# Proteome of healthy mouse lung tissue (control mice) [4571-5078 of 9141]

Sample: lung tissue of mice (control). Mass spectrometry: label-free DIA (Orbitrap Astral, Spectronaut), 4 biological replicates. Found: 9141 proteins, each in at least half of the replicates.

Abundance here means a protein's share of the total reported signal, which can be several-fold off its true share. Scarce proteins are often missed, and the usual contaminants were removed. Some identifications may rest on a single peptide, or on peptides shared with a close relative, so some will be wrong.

gene_name	description	abundance (ppm)
Ciao2b	Cytosolic iron-sulfur assembly component 2B	23
Urm1	Ubiquitin-related modifier 1	23
Rgl2	Ral guanine nucleotide dissociation stimulator-like 2	23
Ctla2a	Protein CTLA-2-alpha	23
Tnfsf10	Tumor necrosis factor ligand superfamily member 10	23
C2cd5	C2 domain-containing protein 5	23
Rabggtb	Geranylgeranyl transferase type-2 subunit beta	23
Vps39	Vam6/Vps39-like protein	23
Znrd2	Protein ZNRD2	23
Srbd1	S1 RNA-binding domain-containing protein 1	23
Adgrg6	Adhesion G-protein coupled receptor G6	23
Fuom	Fucose mutarotase	23
P01806	Ig heavy chain V region 441	23
Ahctf1	Protein ELYS	23
Mettl13	eEF1A lysine and N-terminal methyltransferase	23
Ubac2	Ubiquitin-associated domain-containing protein 2	23
Mrps6	Small ribosomal subunit protein bS6m	23
Exosc7	Exosome complex exonuclease RRP42	23
Cct6b	T-complex protein 1 subunit zeta-2	23
Scaf8	SR-related and CTD-associated factor 8	23
Sorcs2	VPS10 domain-containing receptor SorCS2	23
Nop14	Nucleolar protein 14	23
Xpo4	Exportin-4	23
Pmvk	Phosphomevalonate kinase	23
Echdc3	Enoyl-CoA hydratase domain-containing protein 3, mitochondrial	23
Hddc2	5'-deoxynucleotidase HDDC2	23
Ddx18	ATP-dependent RNA helicase DDX18	23
Ptpn21	Tyrosine-protein phosphatase non-receptor type 21	23
Rasgrp2	RAS guanyl-releasing protein 2	23
Aaas	Aladin	23
Mrpl9	Large ribosomal subunit protein bL9m	23
Mcm4	DNA replication licensing factor MCM4	23
Aebp1	Adipocyte enhancer-binding protein 1	23
Mrps23	Small ribosomal subunit protein mS23	23
Aqr	RNA helicase aquarius	23
Ppil4	Peptidyl-prolyl cis-trans isomerase-like 4	23
Far1	Fatty acyl-CoA reductase 1	23
Tigd5	Tigger transposable element derived 5	23
Lss	Lanosterol synthase	23
Arhgef18	Rho guanine nucleotide exchange factor 18	23
Xpnpep3	Xaa-Pro aminopeptidase 3	23
Adnp	Activity-dependent neuroprotector homeobox protein	23
Lix1l	LIX1-like protein	23
Epb41l1	Band 4.1-like protein 1	23
Arhgap30	Rho GTPase-activating protein 30	23
Phkb	Phosphorylase b kinase regulatory subunit beta	23
Mrps31	Small ribosomal subunit protein mS31	23
Comtd1	Catechol O-methyltransferase domain-containing protein 1	23
Sigmar1	Sigma non-opioid intracellular receptor 1	23
Rpa2	Replication protein A 32 kDa subunit	23
Slc39a7	Zinc transporter SLC39A7	23
Gpihbp1	Glycosylphosphatidylinositol-anchored high density lipoprotein-binding protein 1	23
Ppcdc	Phosphopantothenoylcysteine decarboxylase	23
Ints4	Integrator complex subunit 4	23
Smim12	Small integral membrane protein 12	23
Iqsec2	IQ motif and SEC7 domain-containing protein 2	23
Abraxas2	BRISC complex subunit Abraxas 2	23
Lyrm4	LYR motif-containing protein 4	23
Ahsp	Alpha-hemoglobin-stabilizing protein	23
Znf512	Zinc finger protein 512	23
Slc25a17	Peroxisomal membrane protein PMP34	23
Nxn	Nucleoredoxin	23
Vps50	Syndetin	23
Mre11	Double-strand break repair protein MRE11	23
Cpsf4	Cleavage and polyadenylation specificity factor subunit 4	23
Carnmt1	Carnosine N-methyltransferase	23
Cluh	Clustered mitochondria protein homolog	23
Rtn1	Reticulon-1	23
Snx21	Sorting nexin-21	23
Tgfbr3	Transforming growth factor beta receptor type 3	23
Osbpl11	Oxysterol-binding protein-related protein 11	23
Robo4	Roundabout homolog 4	23
Thoc6	THO complex subunit 6 homolog	23
Leo1	RNA polymerase-associated protein LEO1	23
Rab23	Ras-related protein Rab-23	23
Ascc2	Activating signal cointegrator 1 complex subunit 2	23
Cd2bp2	CD2 antigen cytoplasmic tail-binding protein 2	23
Muc1	Mucin-1	23
Ap1g2	AP-1 complex subunit gamma-like 2	22
Nfyc	Nuclear transcription factor Y subunit gamma	22
Ifit1	Antiviral innate immune response effector IFIT1	22
Itga9	Integrin alpha-9	22
Rnf123	E3 ubiquitin-protein ligase RNF123	22
Arsa	Arylsulfatase A	22
Ly6c2	Lymphocyte antigen 6C2	22
Pgam5	Serine/threonine-protein phosphatase PGAM5, mitochondrial	22
F5	Coagulation factor V	22
Clec10a	C-type lectin domain family 10 member A	22
Rtn2	Reticulon-2	22
Unc93b1	Protein unc-93 homolog B1	22
Itpr2	Inositol 1,4,5-trisphosphate-gated calcium channel ITPR2	22
Hbs1l	HBS1-like protein	22
Slc67a1	Solute carrier family 22 member 18	22
Cdkn1b	Cyclin-dependent kinase inhibitor 1B	22
Cfap36	Cilia- and flagella-associated protein 36	22
Igfbp2	Insulin-like growth factor-binding protein 2	22
Fbxo3	F-box only protein 3	22
Plxna2	Plexin-A2	22
Kdr	Vascular endothelial growth factor receptor 2	22
Fam89b	Leucine repeat adapter protein 25	22
St3gal6	Type 2 lactosamine alpha-2,3-sialyltransferase	22
Heatr3	HEAT repeat-containing protein 3	22
Cwc22	Pre-mRNA-splicing factor CWC22 homolog	22
Ube2e1	Ubiquitin-conjugating enzyme E2 E1	22
Bicd1	Protein bicaudal D homolog 1	22
Nup43	Nucleoporin Nup43	22
Nbeal2	Neurobeachin-like protein 2	22
Dgke	Diacylglycerol kinase epsilon	22
Vnn1	Pantetheinase	22
Mug2	Murinoglobulin-2	22
Rab15	Ras-related protein Rab-15	22
Rbm7	RNA-binding protein 7	22
Igkv5-48	Immunoglobulin kappa variable 5-48	22
Gpr107	Protein GPR107	22
Man1a1	Mannosyl-oligosaccharide 1,2-alpha-mannosidase IA	22
Nectin1	Nectin-1	22
Plekha1	Pleckstrin homology domain-containing family A member 1	22
Rasal1	RasGAP-activating-like protein 1	22
Med30	Mediator of RNA polymerase II transcription subunit 30	22
Ubr1	E3 ubiquitin-protein ligase UBR1	22
Ublcp1	Ubiquitin-like domain-containing CTD phosphatase 1	22
Spag7	Sperm-associated antigen 7	22
Pbrm1	Protein polybromo-1	22
Snap47	Synaptosomal-associated protein 47	22
Mafg	Transcription factor MafG	22
Tbce	Tubulin-specific chaperone E	22
Unkl	Putative E3 ubiquitin-protein ligase UNKL	22
Msmo1	Methylsterol monooxygenase 1	22
Ppp6r2	Serine/threonine-protein phosphatase 6 regulatory subunit 2	22
Cers4	Ceramide synthase 4	22
Znf706	Zinc finger protein 706	22
Prr14	Proline-rich protein 14	22
Ppat	Amidophosphoribosyltransferase	22
Mfn2	Mitofusin-2	22
Q8VE95	UPF0598 protein C8orf82 homolog	22
Timm22	Mitochondrial import inner membrane translocase subunit Tim22	22
Rpap3	RNA polymerase II-associated protein 3	22
Pi16	Peptidase inhibitor 16	22
Idua	Alpha-L-iduronidase	22
Borcs5	BLOC-1-related complex subunit 5	22
Uvrag	UV radiation resistance-associated protein	22
Odad2	Outer dynein arm-docking complex subunit 2	22
Lrrk1	Leucine-rich repeat serine/threonine-protein kinase 1	22
Srpx	Sushi-repeat-containing protein SRPX	22
Galnt1	Polypeptide N-acetylgalactosaminyltransferase 1	22
Golm2	Protein GOLM2	22
Tmem192	Transmembrane protein 192	22
Arhgap23	Rho GTPase-activating protein 23	22
Rbbp7	Histone-binding protein RBBP7	22
Tubgcp3	Gamma-tubulin complex component 3	22
Bcl2	Apoptosis regulator Bcl-2	22
Sspn	Sarcospan	22
Rab31	Ras-related protein Rab-31	22
Nckap1l	Nck-associated protein 1-like	22
Mrps16	Small ribosomal subunit protein bS16m	22
Lars2	Probable leucine--tRNA ligase, mitochondrial	22
Plin1	Perilipin-1	22
Oxld1	Oxidoreductase-like domain-containing protein 1	22
Ift22	Intraflagellar transport protein 22 homolog	22
Dhrs3	Short-chain dehydrogenase/reductase 3	22
Spa17	Sperm surface protein Sp17	22
Myo10	Unconventional myosin-X	22
Ccl21a	C-C motif chemokine 21a	22
Selenot	Thioredoxin reductase-like selenoprotein T	22
Hykk	Hydroxylysine kinase	22
Hdac7	Histone deacetylase 7	22
Dsg3	Desmoglein-3	22
Dlc1	Rho GTPase-activating protein 7	22
Ptprk	Receptor-type tyrosine-protein phosphatase kappa	22
Nolc1	Nucleolar and coiled-body phosphoprotein 1	22
Tle1	Transducin-like enhancer protein 1	22
Sfxn2	Sideroflexin-2	22
Jph2	Junctophilin-2	22
Haghl	Hydroxyacylglutathione hydrolase-like protein	22
Taf5	Transcription initiation factor TFIID subunit 5	22
Tcof1	Treacle protein	22
Uprt	Uracil phosphoribosyltransferase homolog	22
Terf2	Telomeric repeat-binding factor 2	22
Gramd1a	Protein Aster-A	22
Kif1a	Kinesin-like protein KIF1A	22
Znf598	E3 ubiquitin-protein ligase ZNF598	22
Cd1d1	Antigen-presenting glycoprotein CD1d1	22
Cenpa	Histone H3-like centromeric protein A	22
Nup188	Nucleoporin NUP188	22
Wipi2	WD repeat domain phosphoinositide-interacting protein 2	22
G6pc3	Glucose-6-phosphatase 3	22
Ints11	Integrator complex subunit 11	22
Wdsub1	WD repeat, SAM and U-box domain-containing protein 1	22
Dera	Deoxyribose-phosphate aldolase	22
Brap	BRCA1-associated protein	22
Ints10	Integrator complex subunit 10	22
Coq8b	Atypical kinase COQ8B, mitochondrial	22
Ipo11	Importin-11	22
Chuk	Inhibitor of nuclear factor kappa-B kinase subunit alpha	22
Ppp2r1b	Serine/threonine-protein phosphatase 2A 65 kDa regulatory subunit A beta isoform	22
Pigt	GPI-anchor transamidase component PIGT	22
Padi4	Protein-arginine deiminase type-4	22
Sytl4	Synaptotagmin-like protein 4	22
Prdm10	PR domain zinc finger protein 10	22
Rab32	Ras-related protein Rab-32	22
Plscr2	Phospholipid scramblase 2	22
Stx3	Syntaxin-3	22
Eno2	Gamma-enolase	22
Slirp	SRA stem-loop-interacting RNA-binding protein, mitochondrial	22
Itgb4	Integrin beta-4	21
Wdr45	WD repeat domain phosphoinositide-interacting protein 4	21
Mapk12	Mitogen-activated protein kinase 12	21
Tpcn1	Two pore calcium channel protein 1	21
Tbk1	Serine/threonine-protein kinase TBK1	21
Mgat3	Beta-1,4-mannosyl-glycoprotein 4-beta-N-acetylglucosaminyltransferase	21
Cog2	Conserved oligomeric Golgi complex subunit 2	21
Maea	E3 ubiquitin-protein transferase MAEA	21
Ly75	Lymphocyte antigen 75	21
P18528	Ig heavy chain V region 6.96	21
Spryd7	SPRY domain-containing protein 7	21
Tomm20	Mitochondrial import receptor subunit TOM20 homolog	21
Pglyrp1	Peptidoglycan recognition protein 1	21
Slc7a2	Cationic amino acid transporter 2	21
Nudt14	Uridine diphosphate glucose pyrophosphatase NUDT14	21
Tmcc3	Transmembrane and coiled-coil domain protein 3	21
Brwd1	Bromodomain and WD repeat-containing protein 1	21
Cimap1b	Ciliary microtubule associated protein 1B	21
Cryzl2	Quinone oxidoreductase-like protein 2	21
Slc16a11	Monocarboxylate transporter 11	21
Rpp25l	Ribonuclease P protein subunit p25-like protein	21
Atp6ap1	V-type proton ATPase subunit S1	21
Nfyb	Nuclear transcription factor Y subunit beta	21
Exosc1	Exosome complex component CSL4	21
Mrto4	mRNA turnover protein 4 homolog	21
Ctif	CBP80/20-dependent translation initiation factor	21
Robo1	Roundabout homolog 1	21
Tmem168	Transmembrane protein 168	21
Crtap	Cartilage-associated protein	21
Cys1	Cystin-1	21
Ankrd40	Ankyrin repeat domain-containing protein 40	21
Trappc9	Trafficking protein particle complex subunit 9	21
Timm10b	Mitochondrial import inner membrane translocase subunit Tim10 B	21
Crispld2	Cysteine-rich secretory protein LCCL domain-containing 2	21
Slu7	Pre-mRNA-splicing factor SLU7	21
Pak1ip1	p21-activated protein kinase-interacting protein 1	21
D7h11orf16	Uncharacterized protein C11orf16 homolog	21
Larp4b	La-related protein 4B	21
Trim23	E3 ubiquitin-protein ligase TRIM23	21
Osbpl2	Oxysterol-binding protein-related protein 2	21
Mpv17	Mitochondrial inner membrane protein Mpv17	21
Ropn1l	Ropporin-1-like protein	21
Wfdc2	WAP four-disulfide core domain protein 2	21
Snx33	Sorting nexin-33	21
Golga3	Golgin subfamily A member 3	21
P01660	Ig kappa chain V-III region PC 3741/TEPC 111	21
Tie1	Tyrosine-protein kinase receptor Tie-1	21
Septin5	Septin-5	21
Aspa	Aspartoacylase	21
Olfml3	Olfactomedin-like protein 3	21
Ppp1r10	Serine/threonine-protein phosphatase 1 regulatory subunit 10	21
Mfap5	Microfibrillar-associated protein 5	21
Adam15	Disintegrin and metalloproteinase domain-containing protein 15	21
Cx3cl1	Fractalkine	21
Rbm26	RNA-binding protein 26	21
Plcl1	Inactive phospholipase C-like protein 1	21
Nfkb2	Nuclear factor NF-kappa-B p100 subunit	21
Clp1	Polyribonucleotide 5'-hydroxyl-kinase Clp1	21
Nhp2	H/ACA ribonucleoprotein complex subunit 2	21
Arfgap3	ADP-ribosylation factor GTPase-activating protein 3	21
Tex264	Testis-expressed protein 264 homolog	21
Bsdc1	BSD domain-containing protein 1	21
Wapl	Wings apart-like protein homolog	21
Abca1	Phospholipid-transporting ATPase ABCA1	21
Tamalin	General receptor for phosphoinositides 1-associated scaffold protein	21
Tnfaip8	Tumor necrosis factor alpha-induced protein 8	21
Phaf1	Phagosome assembly factor 1	21
Tars3	Threonine--tRNA ligase 2, cytoplasmic	21
Maip1	m-AAA protease-interacting protein 1, mitochondrial	21
Snx15	Sorting nexin-15	21
Tgs1	Trimethylguanosine synthase	21
Lmf1	Lipase maturation factor 1	21
Zfand2b	AN1-type zinc finger protein 2B	21
Sash3	SAM and SH3 domain-containing protein 3	21
Plin4	Perilipin-4	21
Apbb2	Amyloid beta precursor protein binding family B member 2	21
Degs1	Sphingolipid delta(4)-desaturase DES1	21
Mbp	Myelin basic protein	21
Psenen	Gamma-secretase subunit PEN-2	21
Inf2	Inverted formin-2	21
Ag2	Uncharacterized protein C11orf96 homolog	21
Rprd1a	Regulation of nuclear pre-mRNA domain-containing protein 1A	21
Itch	E3 ubiquitin-protein ligase Itchy	21
Unc119	Protein unc-119 homolog A	21
Cfap58	Cilia- and flagella-associated protein 58	21
Ctcf	Transcriptional repressor CTCF	21
Scube2	Signal peptide, CUB and EGF-like domain-containing protein 2	21
Ergic2	Endoplasmic reticulum-Golgi intermediate compartment protein 2	21
Ccdc68	Coiled-coil domain-containing protein 68	21
Tulp3	Tubby-related protein 3	21
Tead1	Transcriptional enhancer factor TEF-1	21
Bccip	BRCA2 and CDKN1A-interacting protein	21
Cstf3	Cleavage stimulation factor subunit 3	21
Osbpl1a	Oxysterol-binding protein-related protein 1	21
Klhl9	Kelch-like protein 9	21
Abhd6	Monoacylglycerol lipase ABHD6	21
Pum3	Pumilio homolog 3	21
Wipf3	WAS/WASL-interacting protein family member 3	21
Reep3	Receptor expression-enhancing protein 3	21
Tmem254	Transmembrane protein 254	21
Sema3f	Semaphorin-3F	21
Cox7a2l	Cytochrome c oxidase subunit 7A2-like, mitochondrial	21
Rbbp6	E3 ubiquitin-protein ligase RBBP6	21
Tmem106b	Transmembrane protein 106B	21
Nelfe	Negative elongation factor E	21
Sbf2	Myotubularin-related protein 13	21
Fam210b	Protein FAM210B, mitochondrial	21
Pcid2	PCI domain-containing protein 2	20
Cox6a2	Cytochrome c oxidase subunit 6A2, mitochondrial	20
Mpig6b	Megakaryocyte and platelet inhibitory receptor G6b	20
Mta3	Metastasis-associated protein MTA3	20
Dgat1	Diacylglycerol O-acyltransferase 1	20
Arhgef10	Rho guanine nucleotide exchange factor 10	20
Pnkd	Probable thioesterase PNKD	20
Lrp2	Low-density lipoprotein receptor-related protein 2	20
Tmem19	Transmembrane protein 19	20
Dennd6a	Protein DENND6A	20
Phf11	PHD finger protein 11	20
Golga5	Golgin subfamily A member 5	20
Mocs1	Molybdenum cofactor biosynthesis protein 1	20
Ehhadh	Peroxisomal bifunctional enzyme	20
Gpx7	Glutathione peroxidase 7	20
Nppa	Natriuretic peptides A	20
Exosc6	Exosome complex component MTR3	20
Dusp14	Dual specificity protein phosphatase 14	20
Thumpd3	tRNA (guanine(6)-N(2))-methyltransferase THUMP3	20
Tspan11	Tetraspanin-11	20
Pdzrn3	E3 ubiquitin-protein ligase PDZRN3	20
Nr2f2	COUP transcription factor 2	20
Atg16l1	Autophagy-related protein 16-1	20
Nfkbia	NF-kappa-B inhibitor alpha	20
Tmem221	Transmembrane protein 221	20
Pigr	Polymeric immunoglobulin receptor	20
Fam83h	Protein FAM83H	20
Gimap1	GTPase IMAP family member 1	20
Mtif2	Translation initiation factor IF-2, mitochondrial	20
Cyp4f3	Cytochrome P450 4F3	20
Sardh	Sarcosine dehydrogenase, mitochondrial	20
Clcn4	H(+)/Cl(-) exchange transporter 4	20
Celsr3	Cadherin EGF LAG seven-pass G-type receptor 3	20
Ephx2	Bifunctional epoxide hydrolase 2	20
Kdelr2	ER lumen protein-retaining receptor 2	20
Lrrn4	Leucine-rich repeat neuronal protein 4	20
Foxo3	Forkhead box protein O3	20
P01746	Ig heavy chain V region 93G7	20
Prkra	Interferon-inducible double-stranded RNA-dependent protein kinase activator A	20
Pafah2	Platelet-activating factor acetylhydrolase 2, cytoplasmic	20
Cxcl12	Stromal cell-derived factor 1	20
Trim56	E3 ubiquitin-protein ligase TRIM56	20
Zmynd11	Zinc finger MYND domain-containing protein 11	20
Cox4i2	Cytochrome c oxidase subunit 4 isoform 2, mitochondrial	20
Slc35b2	Adenosine 3'-phospho 5'-phosphosulfate transporter 1	20
Clcn3	H(+)/Cl(-) exchange transporter 3	20
Hdac6	Protein deacetylase HDAC6	20
Agap1	Arf-GAP with GTPase, ANK repeat and PH domain-containing protein 1	20
Irgm2	Immunity-related GTPase family M protein 2	20
Syde1	Rho GTPase-activating protein SYDE1	20
Zc3h11a	Zinc finger CCCH domain-containing protein 11A	20
Brpf3	Bromodomain and PHD finger-containing protein 3	20
Rps6ka5	Ribosomal protein S6 kinase alpha-5	20
Fgfr1	Fibroblast growth factor receptor 1	20
Gmpr	GMP reductase 1	20
Tmed1	Transmembrane emp24 domain-containing protein 1	20
Crb3	Protein crumbs homolog 3	20
Casp1	Caspase-1	20
Thoc5	THO complex subunit 5 homolog	20
Rbm5	RNA-binding protein 5	20
Zranb2	Zinc finger Ran-binding domain-containing protein 2	20
Tubgcp4	Gamma-tubulin complex component 4	20
Plxnd1	Plexin-D1	20
Mamdc2	MAM domain-containing protein 2	20
Ecsit	Evolutionarily conserved signaling intermediate in Toll pathway, mitochondrial	20
Pnpt1	Polyribonucleotide nucleotidyltransferase 1, mitochondrial	20
Nup35	Nucleoporin NUP35	20
Nf2	Merlin	20
Agr2	Anterior gradient protein 2 homolog	20
Dgkz	Diacylglycerol kinase zeta	20
Braf	Serine/threonine-protein kinase B-raf	20
Efna1	Ephrin-A1	20
Uros	Uroporphyrinogen-III synthase	20
Dhx8	ATP-dependent RNA helicase DHX8	20
Dis3	Exosome complex exonuclease RRP44	20
Snrpf	Small nuclear ribonucleoprotein F	20
Shroom2	Protein Shroom2	20
Tmem35b	Transmembrane protein 35B	20
Foxp1	Forkhead box protein P1	20
Lmtk2	Serine/threonine-protein kinase LMTK2	20
Clns1a	Methylosome subunit pICln	20
Ddx41	Probable ATP-dependent RNA helicase DDX41	20
Unc119b	Protein unc-119 homolog B	20
Nudcd2	NudC domain-containing protein 2	20
Rnf31	E3 ubiquitin-protein ligase RNF31	20
Tatdn1	Deoxyribonuclease TATDN1	20
Irgq	Immunity-related GTPase family Q protein	20
Zc3h4	Zinc finger CCCH domain-containing protein 4	20
Agap3	Arf-GAP with GTPase, ANK repeat and PH domain-containing protein 3	20
Cradd	Death domain-containing protein CRADD	20
Smpd1	Sphingomyelin phosphodiesterase	20
Adgrl4	Adhesion G protein-coupled receptor L4	20
Trim47	E3 ubiquitin-protein ligase TRIM47	20
Akap9	A-kinase anchor protein 9	20
Vmp1	Vacuole membrane protein 1	20
Ppp4r2	Serine/threonine-protein phosphatase 4 regulatory subunit 2	20
Nudt9	ADP-ribose pyrophosphatase, mitochondrial	20
Mpeg1	Macrophage-expressed gene 1 protein	20
Ubr2	E3 ubiquitin-protein ligase UBR2	20
Tmem176a	Transmembrane protein 176A	20
Mtg1	Mitochondrial ribosome-associated GTPase 1	20
Rictor	Rapamycin-insensitive companion of mTOR	20
Adgrl3	Adhesion G protein-coupled receptor L3	20
Cc2d1a	Coiled-coil and C2 domain-containing protein 1A	20
Smndc1	Survival of motor neuron-related-splicing factor 30	20
Clec1b	C-type lectin domain family 1 member B	20
Smn1	Survival motor neuron protein	20
Stx17	Syntaxin-17	20
Fkbp11	Peptidyl-prolyl cis-trans isomerase FKBP11	20
Mrpl47	Large ribosomal subunit protein uL29m	20
Med1	Mediator of RNA polymerase II transcription subunit 1	20
Chchd6	MICOS complex subunit Mic25	20
Ifitm1	Interferon-induced transmembrane protein 1	20
Mcmbp	Mini-chromosome maintenance complex-binding protein	20
Hmbox1	Homeobox-containing protein 1	20
Arfgap2	ADP-ribosylation factor GTPase-activating protein 2	20
Zfyve1	Zinc finger FYVE domain-containing protein 1	20
Spin1	Spindlin-1	20
Fyttd1	UAP56-interacting factor	20
Stau1	Double-stranded RNA-binding protein Staufen homolog 1	20
Serhl	Serine hydrolase-like protein	20
Cep43	Centrosomal protein 43	19
Ptdss1	Phosphatidylserine synthase 1	19
Steap4	Metalloreductase STEAP4	19
Xpc	DNA repair protein complementing XP-C cells homolog	19
Dnm1	Dynamin-1	19
Pten	Phosphatidylinositol 3,4,5-trisphosphate 3-phosphatase and dual-specificity protein phosphatase PTEN	19
Fam32a	Protein FAM32A	19
Tmem115	Transmembrane protein 115	19
Abcg1	ATP-binding cassette sub-family G member 1	19
Nadk	NAD kinase	19
Tomm22	Mitochondrial import receptor subunit TOM22 homolog	19
Adcy9	Adenylate cyclase type 9	19
Zeb2	Zinc finger E-box-binding homeobox 2	19
Oard1	ADP-ribose glycohydrolase OARD1	19
Dnase2	Deoxyribonuclease-2-alpha	19
Tspan4	Tetraspanin-4	19
Arl6	ADP-ribosylation factor-like protein 6	19
Mbl1	Mannose-binding protein A	19
Nipbl	Nipped-B-like protein	19
Hdac10	Polyamine deacetylase HDAC10	19
Psmg2	Proteasome assembly chaperone 2	19
Slc66a2	Solute carrier family 66 member 2	19
Mad2l1bp	MAD2L1-binding protein	19
Slc5a4a	Solute carrier family 5 member 4A	19
Gtpbp8	GTP-binding protein 8	19
Ipo8	Importin-8	19
Dnajc19	Mitochondrial import inner membrane translocase subunit TIM14	19
Pof1b	Protein POF1B	19
Xrcc6	X-ray repair cross-complementing protein 6	19
Slc38a10	Solute carrier family 38 member 10	19
P01843	Ig lambda-1 chain C region	19
Plekha7	Pleckstrin homology domain-containing family A member 7	19
Chst14	Carbohydrate sulfotransferase 14	19
Zmiz1	Zinc finger MIZ domain-containing protein 1	19
Pwp2	Periodic tryptophan protein 2 homolog	19
Arfrp1	ADP-ribosylation factor-related protein 1	19
Wwc1	Protein KIBRA	19
Saal1	Protein SAAL1	19
Ogfr	Opioid growth factor receptor	19
Ankrd46	Ankyrin repeat domain-containing protein 46	19
Scyl3	Protein-associating with the carboxyl-terminal domain of ezrin	19
Bhmt	Betaine--homocysteine S-methyltransferase 1	19
Rpl7l1	Large ribosomal subunit protein uL30-like 1	19
Wbp4	WW domain-binding protein 4	19
Ccdc90b	Coiled-coil domain-containing protein 90B, mitochondrial	19
Rhbg	Ammonium transporter Rh type B	19
Mrpl38	Large ribosomal subunit protein mL38	19
H2-DMb1	Class II histocompatibility antigen, M beta 1 chain	19
Ralgapa2	Ral GTPase-activating protein subunit alpha-2	19
Slc2a4	Solute carrier family 2, facilitated glucose transporter member 4	19
Npr2	Atrial natriuretic peptide receptor 2	19
Higd2a	HIG1 domain family member 2A	19
Ids	Iduronate 2-sulfatase	19
Crbn	Protein cereblon	19
Papln	Papilin	19
Ap1s2	AP-1 complex subunit sigma-2	19
Bysl	Bystin	19
Slc35e1	Solute carrier family 35 member E1	19
Cd300lg	CMRF35-like molecule 9	19
Ggact	Gamma-glutamylaminecyclotransferase	19
Acoxl	Acyl-coenzyme A oxidase-like protein	19
Thoc3	THO complex subunit 3	19
Ranbp9	Ran-binding protein 9	19
Mrpl39	Large ribosomal subunit protein mL39	19
Mcl1	Induced myeloid leukemia cell differentiation protein Mcl-1 homolog	19
Rbck1	RanBP-type and C3HC4-type zinc finger-containing protein 1	19
Sipa1l1	Signal-induced proliferation-associated 1-like protein 1	19
Irf2bp1	Interferon regulatory factor 2-binding protein 1	19
Rab20	Ras-related protein Rab-20	19
Slc25a40	Mitochondrial glutathione transporter SLC25A40	19
Eif4e2	Eukaryotic translation initiation factor 4E type 2	19
Sipa1l3	Signal-induced proliferation-associated 1-like protein 3	19
Creb1	Cyclic AMP-responsive element-binding protein 1	19
F8a1	40-kDa huntingtin-associated protein	19
Ets1	Protein C-ets-1	19
B4galnt1	Beta-1,4 N-acetylgalactosaminyltransferase 1	19